== CPTP Ceramide-1-phosphate transfer protein in Bos taurus [Q0VCQ0] ==

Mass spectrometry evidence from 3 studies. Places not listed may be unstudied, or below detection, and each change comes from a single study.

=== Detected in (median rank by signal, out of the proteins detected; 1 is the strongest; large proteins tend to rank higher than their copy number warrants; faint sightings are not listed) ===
• submandibular gland | no. 1300 of 3100 (1 study)
• sperm | no. 1400 of 2500 (1 study)
• kidney | no. 3000 of 5200 (1 study)